Structural maintenance of chromosomes protein 4 (SMC4), Saccharomyces cerevisiae

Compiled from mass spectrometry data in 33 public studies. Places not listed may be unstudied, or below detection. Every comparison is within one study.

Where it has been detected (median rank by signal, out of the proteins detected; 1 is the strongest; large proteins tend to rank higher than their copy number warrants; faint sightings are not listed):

cultured cells [rank 2000 of 3600 (27 studies, middle half 1500 to 2300)]

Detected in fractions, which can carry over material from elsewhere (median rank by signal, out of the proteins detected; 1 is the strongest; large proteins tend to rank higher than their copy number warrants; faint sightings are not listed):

cultured cells, chromatin [rank 150 of 4300 (2 studies, 140 to 170)]
cultured cells, nucleus [rank 460 of 3400 (1 study)]
cultured cells, crude membranes [rank 640 of 3500 (1 study)]
cultured cells, ER membranes, Rtn1 immunoisolation [rank 620 of 2300 (1 study)]
cultured cells, carbonate-washed membranes [rank 710 of 2900 (1 study)]

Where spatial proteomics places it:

nucleus [yeast cells]

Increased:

42 °C for 30 min then recovery at 25 °C vs 25 °C — soluble fraction of Saccharomyces cerevisiae cultures — 5.7-fold (n=3)

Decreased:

Zeocin vs untreated, in wild-type cells — chromatin fraction of alpha-factor G1-arrested Saccharomyces cerevisiae cells — 2.5-fold (n=3)

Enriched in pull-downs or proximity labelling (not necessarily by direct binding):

Sgo1-6His-3Flag pull-down vs untagged control — affinity purifications of Sgo1-6His-3Flag from Saccharomyces cerevisiae cells arrested in benomyl vs affinity purifications from Saccharomyces cerevisiae cells arrested in benomyl — quantified only in wild-type Sgo1 (n=3)
Sgo1-FLAG pull-down vs untagged control — anti-FLAG pull-downs of Sgo1-6His-3FLAG from benomyl-arrested Saccharomyces cerevisiae cells vs anti-FLAG pull-downs of untagged Sgo1 from benomyl-arrested Saccharomyces cerevisiae cells — 12-fold (n=5)

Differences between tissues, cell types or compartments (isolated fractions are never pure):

Elo3-isolated ER membranes vs whole cell lysate — Saccharomyces cerevisiae cells expressing Elo3 bait grown in SCD complete medium — 1.9-fold higher (n=3)
Rtn1-isolated ER membranes vs whole cell lysate — Saccharomyces cerevisiae cells expressing Rtn1 bait grown in SCD complete medium — 1.8-fold higher (n=3)

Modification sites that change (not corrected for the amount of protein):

S1118 phosphorylation (Q12267): nitrogen starvation vs exponential growth, wild type — Saccharomyces cerevisiae wild-type cells grown in synthetic dextrose complete medium — 8-fold lower (n=6)
T43 phosphorylation (Q12267): nitrogen starvation vs exponential growth, wild type — Saccharomyces cerevisiae wild-type cells grown in synthetic dextrose complete medium — 1.6-fold higher (n=6)
Y73 phosphorylation (Q12267): rapamycin for 1 h vs untreated, in npr1 deletion cells — Saccharomyces cerevisiae cells grown in synthetic dextrose complete medium — 2.1-fold lower (n=3)